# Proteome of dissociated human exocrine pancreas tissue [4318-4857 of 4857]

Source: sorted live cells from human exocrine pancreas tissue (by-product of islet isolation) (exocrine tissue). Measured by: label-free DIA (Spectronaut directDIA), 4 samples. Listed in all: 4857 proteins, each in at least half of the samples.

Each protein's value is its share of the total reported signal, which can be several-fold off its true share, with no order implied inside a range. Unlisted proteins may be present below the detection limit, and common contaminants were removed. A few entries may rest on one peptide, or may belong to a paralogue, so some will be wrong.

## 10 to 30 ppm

| Symbol | Protein name |
| --- | --- |
| ADPRH | ADP-ribosylhydrolase ARH1 |
| BTD | Biotinidase |
| C4orf33 | UPF0462 protein C4orf33 |
| CAB39L | Calcium-binding protein 39-like |
| CHPF | Chondroitin sulfate synthase 2 |
| CSRP2 | Cysteine and glycine-rich protein 2 |
| CYB561D2 | Transmembrane reductase CYB561D2 |
| DHRS4 | Dehydrogenase/reductase SDR family member 4 |
| DNTTIP2 | Deoxynucleotidyltransferase terminal-interacting protein 2 |
| DOCK5 | Dedicator of cytokinesis protein 5 |
| EFR3A | Protein EFR3 homolog A |
| EIPR1 | EARP and GARP complex-interacting protein 1 |
| ERGIC2 | Endoplasmic reticulum-Golgi intermediate compartment protein 2 |
| FUT8 | Alpha-(1,6)-fucosyltransferase |
| GAS2 | Growth arrest-specific protein 2 |
| GPR180 | Integral membrane protein GPR180 |
| ISG15 | Ubiquitin-like protein ISG15 |
| ITFG1 | T-cell immunomodulatory protein |
| KANK4 | KN motif and ankyrin repeat domain-containing protein 4 |
| KIAA1143 | Uncharacterized protein KIAA1143 |
| LUZP1 | Leucine zipper protein 1 |
| MALSU1 | Mitochondrial assembly of ribosomal large subunit protein 1 |
| MAP7D1 | MAP7 domain-containing protein 1 |
| MCU | Calcium uniporter protein, mitochondrial |
| MRPL55 | Large ribosomal subunit protein mL55 |
| NME6 | Nucleoside diphosphate kinase 6 |
| NPM3 | Nucleoplasmin-3 |
| NSUN5 | 28S rRNA (cytosine-C(5))-methyltransferase |
| ORMDL3 | ORM1-like protein 3 |
| OTULINL | Inactive ubiquitin thioesterase OTULINL |
| PAK4 | Serine/threonine-protein kinase PAK 4 |
| PBRM1 | Protein polybromo-1 |
| PIR | Pirin |
| PPIC | Peptidyl-prolyl cis-trans isomerase C |
| PRORP | Mitochondrial ribonuclease P catalytic subunit |
| RBBP6 | E3 ubiquitin-protein ligase RBBP6 |
| RTF2 | Replication termination factor 2 |
| SELENOM | Selenoprotein M |
| SIDT2 | SID1 transmembrane family member 2 |
| SLC12A9 | Solute carrier family 12 member 9 |
| SLC4A1AP | Kanadaptin |
| SNX17 | Sorting nexin-17 |
| STAT2 | Signal transducer and activator of transcription 2 |
| STX6 | Syntaxin-6 |
| TERF2 | Telomeric repeat-binding factor 2 |
| TMF1 | TATA element modulatory factor |
| UBAC1 | Ubiquitin-associated domain-containing protein 1 |
| UBE2G2 | Ubiquitin-conjugating enzyme E2 G2 |
| UBE3C | Ubiquitin-protein ligase E3C |
| VPS13A | Intermembrane lipid transfer protein VPS13A |
| XPO5 | Exportin-5 |
| XRCC4 | DNA repair protein XRCC4 |
| YTHDF2 | YTH domain-containing family protein 2 |
| ZNF330 | Zinc finger protein 330 |

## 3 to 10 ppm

| Gene | Protein name |
| --- | --- |
| ABCB6 | ATP-binding cassette sub-family B member 6 |
| ACAP2 | Arf-GAP with coiled-coil, ANK repeat and PH domain-containing protein 2 |
| ACOT11 | Acyl-coenzyme A thioesterase 11 |
| ACYP1 | Acylphosphatase-1 |
| ADNP | Activity-dependent neuroprotector homeobox protein |
| AGMAT | Guanidino acid hydrolase, mitochondrial |
| AKAP7 | A-kinase anchor protein 7 isoforms alpha and beta |
| ALDH3A1 | Aldehyde dehydrogenase, dimeric NADP-preferring |
| AMY2B | Alpha-amylase 2B |
| ANAPC7 | Anaphase-promoting complex subunit 7 |
| ANKHD1 | Ankyrin repeat and KH domain-containing protein 1 |
| AOC3 | Amine oxidase [copper-containing] 3 |
| AP1G2 | AP-1 complex subunit gamma-like 2 |
| AP1S3 | AP-1 complex subunit sigma-3 |
| ARB2A | Cotranscriptional regulator ARB2A |
| ARHGAP35 | Rho GTPase-activating protein 35 |
| ARHGEF40 | Rho guanine nucleotide exchange factor 40 |
| ARL15 | ADP-ribosylation factor-like protein 15 |
| ARRB2 | Beta-arrestin-2 |
| ASCC1 | Activating signal cointegrator 1 complex subunit 1 |
| ATG12 | Ubiquitin-like protein ATG12 |
| ATG16L1 | Autophagy-related protein 16-1 |
| ATP6V0C | V-type proton ATPase 16 kDa proteolipid subunit c |
| ATP9A | Probable phospholipid-transporting ATPase IIA |
| ATPAF1 | ATP synthase mitochondrial F1 complex assembly factor 1 |
| ATXN2 | Ataxin-2 |
| BAG2 | BAG family molecular chaperone regulator 2 |
| BAK1 | Bcl-2 homologous antagonist/killer |
| BCAS1 | Breast carcinoma-amplified sequence 1 |
| BCL10 | B-cell lymphoma/leukemia 10 |
| BTAF1 | TATA-binding protein-associated factor 172 |
| C12orf57 | Protein C10 |
| C1orf174 | UPF0688 protein C1orf174 |
| C4B | Complement C4-B |
| C6orf132 | Uncharacterized protein C6orf132 |
| CA5B | Carbonic anhydrase 5B, mitochondrial |
| CAMK1 | Calcium/calmodulin-dependent protein kinase type 1 |
| CAMLG | Guided entry of tail-anchored proteins factor CAMLG |
| CAPN5 | Calpain-5 |
| CAPN7 | Calpain-7 |
| CCDC61 | Centrosomal protein CCDC61 |
| CCDC86 | Coiled-coil domain-containing protein 86 |
| CCDC90B | Coiled-coil domain-containing protein 90B, mitochondrial |
| CCDC9B | Coiled-coil domain-containing protein 9B |
| CDC42BPG | Serine/threonine-protein kinase MRCK gamma |
| CEBPZOS | Protein CEBPZOS |
| CEMIP2 | Cell surface hyaluronidase CEMIP2 |
| CERS6 | Ceramide synthase 6 |
| CHN2 | Beta-chimaerin |
| CIC | Protein capicua homolog |
| CLDN7 | Claudin-7 |
| CLIC6 | Chloride intracellular channel protein 6 |
| CNNM4 | Metal transporter CNNM4 |
| CNOT10 | CCR4-NOT transcription complex subunit 10 |
| COBL | Protein cordon-bleu |
| COCH | Cochlin |
| COMMD5 | COMM domain-containing protein 5 |
| COMMD9 | COMM domain-containing protein 9 |
| COX15 | Heme A synthase COX15 |
| CROT | Peroxisomal carnitine O-octanoyltransferase |
| CTDP1 | RNA polymerase II subunit A C-terminal domain phosphatase |
| CTDSPL2 | CTD small phosphatase-like protein 2 |
| CTNND2 | Catenin delta-2 |
| D2HGDH | D-2-hydroxyglutarate dehydrogenase, mitochondrial |
| DDA1 | DET1- and DDB1-associated protein 1 |
| DDX10 | Probable ATP-dependent RNA helicase DDX10 |
| DDX51 | ATP-dependent RNA helicase DDX51 |
| DEGS1 | Sphingolipid delta(4)-desaturase DES1 |
| DGKQ | Diacylglycerol kinase theta |
| DIS3L2 | DIS3-like exonuclease 2 |
| DNAAF10 | Dynein axonemal assembly factor 10 |
| DNAJB6 | DnaJ homolog subfamily B member 6 |
| DNAJC21 | DnaJ homolog subfamily C member 21 |
| DNMT1 | DNA (cytosine-5)-methyltransferase 1 |
| DPH1 | 2-(3-amino-3-carboxypropyl)histidine synthase subunit 1 |
| DYM | Dymeclin |
| EHBP1 | EH domain-binding protein 1 |
| EIF4E3 | Eukaryotic translation initiation factor 4E type 3 |
| ELF1 | ETS-related transcription factor Elf-1 |
| EML5 | Echinoderm microtubule-associated protein-like 5 |
| EPN3 | Epsin-3 |
| EPS8L1 | Epidermal growth factor receptor kinase substrate 8-like protein 1 |
| ERC1 | ELKS/Rab6-interacting/CAST family member 1 |
| EVI2B | Protein EVI2B |
| EXOG | Nuclease EXOG, mitochondrial |
| EXOSC3 | Exosome complex component RRP40 |
| EYA3 | Protein phosphatase EYA3 |
| FAM3A | Protein FAM3A |
| FAT3 | Protocadherin Fat 3 |
| FBXO6 | F-box only protein 6 |
| FBXO7 | F-box only protein 7 |
| FBXW11 | F-box/WD repeat-containing protein 11 |
| FHIP1A | FHF complex subunit HOOK-interacting protein 1A |
| FKBP7 | Peptidyl-prolyl cis-trans isomerase FKBP7 |
| FLVCR1 | Choline/ethanolamine transporter FLVCR1 |
| FMNL1 | Formin-like protein 1 |
| FOS | Protein c-Fos |
| GALNT10 | Polypeptide N-acetylgalactosaminyltransferase 10 |
| GALNT12 | Polypeptide N-acetylgalactosaminyltransferase 12 |
| GALNT6 | Polypeptide N-acetylgalactosaminyltransferase 6 |
| GATAD2B | Transcriptional repressor p66-beta |
| GATB | Glutamyl-tRNA(Gln) amidotransferase subunit B, mitochondrial |
| GCC1 | GRIP and coiled-coil domain-containing protein 1 |
| GFER | FAD-linked sulfhydryl oxidase ALR |
| GGT5 | Glutathione hydrolase 5 proenzyme |
| GID8 | Glucose-induced degradation protein 8 homolog |
| GIMAP4 | GTPase IMAP family member 4 |
| GIMAP8 | GTPase IMAP family member 8 |
| GIPC1 | PDZ domain-containing protein GIPC1 |
| GJB1 | Gap junction beta-1 protein |
| GNL1 | Guanine nucleotide-binding protein-like 1 |
| GOLGA7 | Golgin subfamily A member 7 |
| GOLIM4 | Golgi integral membrane protein 4 |
| GPAT4 | Glycerol-3-phosphate acyltransferase 4 |
| GRB7 | Growth factor receptor-bound protein 7 |
| GRWD1 | Glutamate-rich WD repeat-containing protein 1 |
| GTF2E2 | Transcription initiation factor IIE subunit beta |
| H1-3 | Histone H1.3 |
| HCK | Tyrosine-protein kinase HCK |
| HEATR5A | HEAT repeat-containing protein 5A |
| HELZ2 | 3'-5' exoribonuclease HELZ2 |
| HIGD1A | HIG1 domain family member 1A, mitochondrial |
| HIKESHI | Protein Hikeshi |
| HK3 | Hexokinase-3 |
| HLA-DRA | HLA class II histocompatibility antigen, DR alpha chain |
| HMCN1 | Hemicentin-1 |
| HMGCS2 | Hydroxymethylglutaryl-CoA synthase, mitochondrial |
| HSPB6 | Heat shock protein beta-6 |
| HTT | Huntingtin |
| IFT27 | Intraflagellar transport protein 27 homolog |
| IGF2BP2 | Insulin-like growth factor 2 mRNA-binding protein 2 |
| IKBKB | Inhibitor of nuclear factor kappa-B kinase subunit beta |
| IMP3 | U3 small nucleolar ribonucleoprotein protein IMP3 |
| INF2 | Inverted formin-2 |
| INIP | SOSS complex subunit C |
| INTS6 | Integrator complex subunit 6 |
| IRF2BP1 | Interferon regulatory factor 2-binding protein 1 |
| ISCA1 | Iron-sulfur cluster assembly 1 homolog, mitochondrial |
| ISCU | Iron-sulfur cluster assembly enzyme ISCU |
| ITPK1 | Inositol-tetrakisphosphate 1-kinase |
| JPT1 | Jupiter microtubule associated homolog 1 |
| KANK3 | KN motif and ankyrin repeat domain-containing protein 3 |
| KAT7 | Histone acetyltransferase KAT7 |
| KDELR1 | ER lumen protein-retaining receptor 1 |
| KIF3B | Kinesin-like protein KIF3B |
| LETMD1 | LETM1 domain-containing protein 1 |
| LIG1 | DNA ligase 1 |
| LMTK2 | Serine/threonine-protein kinase LMTK2 |
| LRMDA | Leucine-rich melanocyte differentiation-associated protein |
| LRRC8C | Volume-regulated anion channel subunit LRRC8C |
| LSM14B | Protein LSM14 homolog B |
| LTV1 | Protein LTV1 homolog |
| LYRM9 | LYR motif-containing protein 9 |
| MANBA | Beta-mannosidase |
| MAP4K4 | Mitogen-activated protein kinase kinase kinase kinase 4 |
| MAPRE3 | Microtubule-associated protein RP/EB family member 3 |
| MARF1 | Meiosis regulator and mRNA stability factor 1 |
| MCM2 | DNA replication licensing factor MCM2 |
| MCM7 | DNA replication licensing factor MCM7 |
| MCMBP | Mini-chromosome maintenance complex-binding protein |
| MDM1 | Nuclear protein MDM1 |
| MED4 | Mediator of RNA polymerase II transcription subunit 4 |
| METTL17 | Ribosome assembly protein METTL17, mitochondrial |
| MFGE8 | Lactadherin |
| MIB1 | E3 ubiquitin-protein ligase MIB1 |
| MICAL1 | [F-actin]-monooxygenase MICAL1 |
| MICU2 | Calcium uptake protein 2, mitochondrial |
| MIF4GD | MIF4G domain-containing protein |
| MLPH | Melanophilin |
| MMP24OS | Protein MMP24OS |
| MMS22L | Protein MMS22-like |
| MMTAG2 | Multiple myeloma tumor-associated protein 2 |
| MOB3A | MOB kinase activator 3A |
| MORC3 | MORC family CW-type zinc finger protein 3 |
| MPHOSPH10 | U3 small nucleolar ribonucleoprotein protein MPP10 |
| MPZL1 | Myelin protein zero-like protein 1 |
| MRPS12 | Small ribosomal subunit protein uS12m |
| MRPS16 | Small ribosomal subunit protein bS16m |
| MST1R | Macrophage-stimulating protein receptor |
| MT-ATP6 | ATP synthase F(0) complex subunit a |
| MT-CO3 | Cytochrome c oxidase subunit 3 |
| MTA3 | Metastasis-associated protein MTA3 |
| MTX3 | Metaxin-3 |
| NAA20 | N-alpha-acetyltransferase 20 |
| NADSYN1 | Glutamine-dependent NAD(+) synthetase |
| NAT1 | Arylamine N-acetyltransferase 1 |
| NBEAL1 | Neurobeachin-like protein 1 |
| NCOR1 | Nuclear receptor corepressor 1 |
| NEK7 | Serine/threonine-protein kinase Nek7 |
| NFKBIB | NF-kappa-B inhibitor beta |
| NHSL3 | NHS-like protein 3 |
| NMI | N-myc-interactor |
| NOL7 | U3 small nucleolar RNA-associated protein NOL7 |
| NOL9 | Polynucleotide 5'-hydroxyl-kinase NOL9 |
| NOP9 | Nucleolar protein 9 |
| NOSIP | Nitric oxide synthase-interacting protein |
| NUPR1 | Nuclear protein 1 |
| OMA1 | Metalloendopeptidase OMA1, mitochondrial |
| OSBPL9 | Oxysterol-binding protein-related protein 9 |
| OTUD4 | OTU domain-containing protein 4 |
| P3H1 | Prolyl 3-hydroxylase 1 |
| PAM16 | Mitochondrial import inner membrane translocase subunit TIM16 |
| PARD3 | Partitioning defective 3 homolog |
| PARVG | Gamma-parvin |
| PBK | Lymphokine-activated killer T-cell-originated protein kinase |
| PCDH1 | Protocadherin-1 |
| PCYOX1L | Prenylcysteine oxidase 1-like |
| PDE4DIP | Myomegalin |
| PDE5A | cGMP-specific 3',5'-cyclic phosphodiesterase |
| PDF | Peptide deformylase, mitochondrial |
| PDK4 | [Pyruvate dehydrogenase (acetyl-transferring)] kinase isozyme 4, mitochondrial |
| PECR | Peroxisomal trans-2-enoyl-CoA reductase |
| PFKM | ATP-dependent 6-phosphofructokinase, muscle type |
| PHKA1 | Phosphorylase b kinase regulatory subunit alpha, skeletal muscle isoform |
| PHLDB1 | Pleckstrin homology-like domain family B member 1 |
| PICK1 | PRKCA-binding protein |
| PIP4K2B | Phosphatidylinositol 5-phosphate 4-kinase type-2 beta |
| PLCB2 | 1-phosphatidylinositol 4,5-bisphosphate phosphodiesterase beta-2 |
| PLEKHA5 | Pleckstrin homology domain-containing family A member 5 |
| PLEKHF2 | Pleckstrin homology domain-containing family F member 2 |
| PLEKHS1 | Pleckstrin homology domain-containing family S member 1 |
| PLPP2 | Phospholipid phosphatase 2 |
| PLVAP | Plasmalemma vesicle-associated protein |
| PNPLA6 | Patatin-like phospholipase domain-containing protein 6 |
| POLB | DNA polymerase beta |
| POLD2 | DNA polymerase delta subunit 2 |
| POLG2 | DNA polymerase subunit gamma-2 |
| POP1 | Ribonucleases P/MRP protein subunit POP1 |
| PPP2R5C | Serine/threonine-protein phosphatase 2A 56 kDa regulatory subunit gamma isoform |
| PPP2R5D | Serine/threonine-protein phosphatase 2A 56 kDa regulatory subunit delta isoform |
| PRKAB1 | 5'-AMP-activated protein kinase subunit beta-1 |
| PRKACG | cAMP-dependent protein kinase catalytic subunit gamma |
| PRRC2B | Protein PRRC2B |
| PRTN3 | Myeloblastin |
| PSME3IP1 | PSME3-interacting protein |
| PSMG2 | Proteasome assembly chaperone 2 |
| PTPN2 | Tyrosine-protein phosphatase non-receptor type 2 |
| PTPRK | Receptor-type tyrosine-protein phosphatase kappa |
| PUS7 | Pseudouridylate synthase 7 homolog |
| PYCR3 | Pyrroline-5-carboxylate reductase 3 |
| RAB23 | Ras-related protein Rab-23 |
| RAB6B | Ras-related protein Rab-6B |
| RABEP1 | Rab GTPase-binding effector protein 1 |
| RALBP1 | RalA-binding protein 1 |
| RANBP9 | Ran-binding protein 9 |
| RAP1B | Ras-related protein Rap-1b |
| RAPH1 | Ras-associated and pleckstrin homology domains-containing protein 1 |
| RBM34 | RNA-binding protein 34 |
| RBM4B | RNA-binding protein 4B |
| RBMX2 | RNA-binding motif protein, X-linked 2 |
| RDH10 | Retinol dehydrogenase 10 |
| RETREG2 | Reticulophagy regulator 2 |
| RFTN1 | Raftlin |
| RHOB | Rho-related GTP-binding protein RhoB |
| RING1 | E3 ubiquitin-protein ligase RING1 |
| RIOK2 | Serine/threonine-protein kinase RIO2 |
| RMC1 | Regulator of MON1-CCZ1 complex |
| RNF14 | E3 ubiquitin-protein ligase RNF14 |
| RNF2 | E3 ubiquitin-protein ligase RING2 |
| RNF5 | E3 ubiquitin-protein ligase RNF5 |
| RPS6KA4 | Ribosomal protein S6 kinase alpha-4 |
| RRP1B | Ribosomal RNA processing protein 1 homolog B |
| RXRB | Retinoic acid receptor RXR-beta |
| SASH3 | SAM and SH3 domain-containing protein 3 |
| SCAF1 | Splicing factor, arginine/serine-rich 19 |
| SDAD1 | Protein SDA1 homolog |
| SEPTIN6 | Septin-6 |
| SERF2 | Small EDRK-rich factor 2 |
| SERPINA2 | Alpha-1-antitrypsin-related protein |
| SETD7 | Histone-lysine N-methyltransferase SETD7 |
| SFT2D2 | Vesicle transport protein SFT2B |
| SH3YL1 | SH3 domain-containing YSC84-like protein 1 |
| SHC1 | SHC-transforming protein 1 |
| SIPA1 | Signal-induced proliferation-associated protein 1 |
| SLC16A3 | Monocarboxylate transporter 4 |
| SLC2A1 | Solute carrier family 2, facilitated glucose transporter member 1 |
| SLC35A1 | CMP-sialic acid transporter |
| SLC35B1 | Solute carrier family 35 member B1 |
| SLC35C2 | Solute carrier family 35 member C2 |
| SLC35F6 | Solute carrier family 35 member F6 |
| SMIM22 | Small integral membrane protein 22 |
| SNX7 | Sorting nexin-7 |
| SOX9 | Transcription factor SOX-9 |
| SPOUT1 | 28S rRNA (uridine-N(3))-methyltransferase |
| SRPK2 | SRSF protein kinase 2 |
| STARD7 | StAR-related lipid transfer protein 7, mitochondrial |
| STAT6 | Signal transducer and activator of transcription 6 |
| STAU2 | Double-stranded RNA-binding protein Staufen homolog 2 |
| STK10 | Serine/threonine-protein kinase 10 |
| STK11IP | Serine/threonine-protein kinase 11-interacting protein |
| STK26 | Serine/threonine-protein kinase 26 |
| STK38 | Serine/threonine-protein kinase 38 |
| STK38L | Serine/threonine-protein kinase 38-like |
| STRN4 | Striatin-4 |
| SUMO1 | Small ubiquitin-related modifier 1 |
| SURF6 | Surfeit locus protein 6 |
| SYF2 | Pre-mRNA-splicing factor SYF2 |
| SZRD1 | SUZ RNA-binding domain-containing |
| TAOK1 | Serine/threonine-protein kinase TAO1 |
| TBC1D1 | TBC1 domain family member 1 |
| TBC1D10B | TBC1 domain family member 10B |
| TBC1D8 | TBC1 domain family member 8 |
| TEFM | Transcription elongation factor, mitochondrial |
| TEP1 | Telomerase protein component 1 |
| TFB2M | Dimethyladenosine transferase 2, mitochondrial |
| TGFB1I1 | Transforming growth factor beta-1-induced transcript 1 protein |
| THEMIS2 | Protein THEMIS2 |
| TIMM10B | Mitochondrial import inner membrane translocase subunit Tim10 B |
| TJP3 | Tight junction protein ZO-3 |
| TMCO3 | Transmembrane and coiled-coil domain-containing protein 3 |
| TMEM120A | Transmembrane protein 120A |
| TMEM161A | Transmembrane protein 161A |
| TMEM184C | Transmembrane protein 184C |
| TMEM256 | Transmembrane protein 256 |
| TMEM259 | Membralin |
| TMEM39A | Transmembrane protein 39A |
| TMEM50B | Transmembrane protein 50B |
| TMOD1 | Tropomodulin-1 |
| TNFAIP1 | BTB/POZ domain-containing adapter for CUL3-mediated RhoA degradation protein 2 |
| TNFRSF10B | Tumor necrosis factor receptor superfamily member 10B |
| TNS2 | Tensin-2 |
| TOR3A | Torsin-3A |
| TPBG | Trophoblast glycoprotein |
| TRAPPC10 | Trafficking protein particle complex subunit 10 |
| TRIM26 | Tripartite motif-containing protein 26 |
| TRIM33 | E3 ubiquitin-protein ligase TRIM33 |
| TRIM56 | E3 ubiquitin-protein ligase TRIM56 |
| TRIO | Triple functional domain protein |
| TRMT1 | tRNA (guanine(26)-N(2))-dimethyltransferase |
| TRMT11 | tRNA (guanine(10)-N(2))-methyltransferase TRMT11 |
| TRPM4 | Transient receptor potential cation channel subfamily M member 4 |
| TSEN34 | tRNA-splicing endonuclease subunit Sen34 |
| TSPAN15 | Tetraspanin-15 |
| TSSC4 | U5 small nuclear ribonucleoprotein TSSC4 |
| TTN | Titin |
| TUBB4A | Tubulin beta-4A chain |
| TUBGCP3 | Gamma-tubulin complex component 3 |
| TXLNG | Gamma-taxilin |
| TYROBP | TYRO protein tyrosine kinase-binding protein |
| UBR5 | E3 ubiquitin-protein ligase UBR5 |
| UGT2B15 | UDP-glucuronosyltransferase 2B15 |
| UGT2B7 | UDP-glucuronosyltransferase 2B7 |
| UNC93B1 | Protein unc-93 homolog B1 |
| URI1 | Unconventional prefoldin RPB5 interactor 1 |
| USP48 | Ubiquitin carboxyl-terminal hydrolase 48 |
| UXT | Protein UXT |
| VPS18 | Vacuolar protein sorting-associated protein 18 homolog |
| VPS33A | Vacuolar protein sorting-associated protein 33A |
| VPS37A | Vacuolar protein sorting-associated protein 37A |
| VPS39 | Vam6/Vps39-like protein |
| WAPL | Wings apart-like protein homolog |
| WASH6P | WAS protein family homolog 6 |
| WDR48 | WD repeat-containing protein 48 |
| WDR89 | WD repeat-containing protein 89 |
| XIAP | E3 ubiquitin-protein ligase XIAP |
| XYLB | Xylulose kinase |
| YTHDF1 | YTH domain-containing family protein 1 |
| ZC3H13 | Zinc finger CCCH domain-containing protein 13 |
| ZC3H7A | Zinc finger CCCH domain-containing protein 7A |
| ZDHHC13 | Palmitoyltransferase ZDHHC13 |
| ZFAND2B | AN1-type zinc finger protein 2B |
| ZGPAT | Zinc finger CCCH-type with G patch domain-containing protein |
| ZNF787 | Zinc finger protein 787 |

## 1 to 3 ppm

| Gene name | Protein |
| --- | --- |
| ATG9A | Autophagy-related protein 9A |
| ATP11A | Phospholipid-transporting ATPase IH |
| ATRN | Attractin |
| B3GNT2 | N-acetyllactosaminide beta-1,3-N-acetylglucosaminyltransferase 2 |
| CALCOCO1 | Calcium-binding and coiled-coil domain-containing protein 1 |
| CCDC69 | Coiled-coil domain-containing protein 69 |
| CDK1 | Cyclin-dependent kinase 1 |
| DDX59 | Probable ATP-dependent RNA helicase DDX59 |
| DEPTOR | DEP domain-containing mTOR-interacting protein |
| DHPS | Deoxyhypusine synthase |
| DUSP22 | Dual specificity protein phosphatase 22 |
| EIF4EBP2 | Eukaryotic translation initiation factor 4E-binding protein 2 |
| EIF4G3 | Eukaryotic translation initiation factor 4 gamma 3 |
| ELP6 | Elongator complex protein 6 |
| FANCI | Fanconi anemia group I protein |
| FNDC3B | Fibronectin type III domain-containing protein 3B |
| FRK | Tyrosine-protein kinase FRK |
| GATD1 | Glutamine amidotransferase-like class 1 domain-containing protein 1 |
| GLMN | Glomulin |
| GPRC5C | G-protein coupled receptor family C group 5 member C |
| HMG20A | High mobility group protein 20A |
| HNF4A | Hepatocyte nuclear factor 4-alpha |
| HSD3B7 | 3 beta-hydroxysteroid dehydrogenase type 7 |
| INTS12 | Integrator complex subunit 12 |
| IPO8 | Importin-8 |
| KANK2 | KN motif and ankyrin repeat domain-containing protein 2 |
| KIAA1671 | Uncharacterized protein KIAA1671 |
| MED14 | Mediator of RNA polymerase II transcription subunit 14 |
| MFSD1 | Lysosomal dipeptide transporter MFSD1 |
| MIS12 | Protein MIS12 homolog |
| MISP3 | Uncharacterized protein MISP3 |
| MLH1 | DNA mismatch repair protein Mlh1 |
| MPG | DNA-3-methyladenine glycosylase |
| MPHOSPH6 | M-phase phosphoprotein 6 |
| MPZL2 | Myelin protein zero-like protein 2 |
| MT-ND5 | NADH-ubiquinone oxidoreductase chain 5 |
| MTHFR | Methylenetetrahydrofolate reductase (NADPH) |
| NCDN | Neurochondrin |
| NDRG3 | Protein NDRG3 |
| NIP7 | 60S ribosome subunit biogenesis protein NIP7 homolog |
| NSMCE3 | Non-structural maintenance of chromosomes element 3 homolog |
| NT5DC2 | 5'-nucleotidase domain-containing protein 2 |
| NTMT1 | N-terminal Xaa-Pro-Lys N-methyltransferase 1 |
| ORC3 | Origin recognition complex subunit 3 |
| PAG1 | Phosphoprotein associated with glycosphingolipid-enriched microdomains 1 |
| PATL1 | Protein PAT1 homolog 1 |
| PCLO | Protein piccolo |
| PHF6 | PHD finger protein 6 |
| PHLDB2 | Pleckstrin homology-like domain family B member 2 |
| PIGR | Polymeric immunoglobulin receptor |
| PNISR | Arginine/serine-rich protein PNISR |
| POLG | DNA polymerase subunit gamma-1 |
| PREPL | Prolyl endopeptidase-like |
| PTP4A2 | Protein tyrosine phosphatase type IVA 2 |
| PUM1 | Pumilio homolog 1 |
| RAB22A | Ras-related protein Rab-22A |
| RASEF | Ras and EF-hand domain-containing protein |
| RBM7 | RNA-binding protein 7 |
| RGS10 | Regulator of G-protein signaling 10 |
| RHBDD1 | Rhomboid-related protein 4 |
| RNASE4 | Ribonuclease 4 |
| RNF181 | E3 ubiquitin-protein ligase RNF181 |
| RNF25 | E3 ubiquitin-protein ligase RNF25 |
| RRAGA | Ras-related GTP-binding protein A |
| SEC16B | Protein transport protein Sec16B |
| SERAC1 | Protein SERAC1 |
| SH3KBP1 | SH3 domain-containing kinase-binding protein 1 |
| SLC1A2 | Excitatory amino acid transporter 2 |
| SLC20A2 | Sodium-dependent phosphate transporter 2 |
| SLC2A10 | Solute carrier family 2, facilitated glucose transporter member 10 |
| SMG8 | Nonsense-mediated mRNA decay factor SMG8 |
| STAP2 | Signal-transducing adaptor protein 2 |
| TCEAL4 | Transcription elongation factor A protein-like 4 |
| TM7SF3 | Transmembrane 7 superfamily member 3 |
| TRAPPC9 | Trafficking protein particle complex subunit 9 |
| TRMT2A | tRNA (uracil-5-)-methyltransferase homolog A |
| TSPAN7 | Tetraspanin-7 |
| TTC39A | Tetratricopeptide repeat protein 39A |
| TTC9 | Tetratricopeptide repeat protein 9A |
| UBR2 | E3 ubiquitin-protein ligase UBR2 |
| UCK2 | Uridine-cytidine kinase 2 |
| UHRF1 | E3 ubiquitin-protein ligase UHRF1 |
| WBP4 | WW domain-binding protein 4 |
| ZKSCAN1 | Zinc finger protein with KRAB and SCAN domains 1 |

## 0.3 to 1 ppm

| Symbol | Description |
| --- | --- |
| AFF4 | AF4/FMR2 family member 4 |
| ARAF | Serine/threonine-protein kinase A-Raf |
| CNOT4 | CCR4-NOT transcription complex subunit 4 |
| MBD3 | Methyl-CpG-binding domain protein 3 |
| MED12 | Mediator of RNA polymerase II transcription subunit 12 |
| MFSD10 | Major facilitator superfamily domain-containing protein 10 |
| SLC39A9 | Zinc transporter ZIP9 |
| TNRC6B | Trinucleotide repeat-containing gene 6B protein |

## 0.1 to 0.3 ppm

| Gene | Protein |
| --- | --- |
| CTNNAL1 | Alpha-catulin |
| FHIP2B | FHF complex subunit HOOK-interacting protein 2B |
| GPATCH8 | G patch domain-containing protein 8 |
| MRPL14 | Large ribosomal subunit protein uL14m |
| SEC14L2 | SEC14-like protein 2 |

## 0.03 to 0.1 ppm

| Gene | Description |
| --- | --- |
| ANKLE2 | Ankyrin repeat and LEM domain-containing protein 2 |
| ARMC8 | Armadillo repeat-containing protein 8 |
| EHBP1L1 | EH domain-binding protein 1-like protein 1 |
| GOLGA1 | Golgin subfamily A member 1 |
| MRPL32 | Large ribosomal subunit protein bL32m |
| NIPBL | Nipped-B-like protein |
| SESN2 | Sestrin-2 |

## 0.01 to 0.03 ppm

| Gene | Protein |
| --- | --- |
| ACTR3B | Actin-related protein 3B |
| CHD3 | Chromodomain-helicase-DNA-binding protein 3 |
| FAS | Tumor necrosis factor receptor superfamily member 6 |
| GABARAPL2 | Gamma-aminobutyric acid receptor-associated protein-like 2 |
| GCNT1 | Beta-1,3-galactosyl-O-glycosyl-glycoprotein beta-1,6-N-acetylglucosaminyltransferase |
| IBTK | Inhibitor of Bruton tyrosine kinase |
| KDM2A | Lysine-specific demethylase 2A |
| PCID2 | PCI domain-containing protein 2 |

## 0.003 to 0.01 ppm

| Gene name | Protein name |
| --- | --- |
| APOBEC3C | DNA dC->dU-editing enzyme APOBEC-3C |
| CHD1 | Chromodomain-helicase-DNA-binding protein 1 |
| GUCY1A1 | Guanylate cyclase soluble subunit alpha-1 |
| MISP | Mitotic interactor and substrate of PLK1 |
| MX1 | Interferon-induced GTP-binding protein Mx1 |
| PPP1R21 | Protein phosphatase 1 regulatory subunit 21 |
| SCRN3 | Secernin-3 |
| SYTL2 | Synaptotagmin-like protein 2 |

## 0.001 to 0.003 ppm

| Gene name | Description |
| --- | --- |
| ARHGAP8 | Rho GTPase-activating protein 8 |
| LAMA1 | Laminin subunit alpha-1 |
| NDC1 | Nucleoporin NDC1 |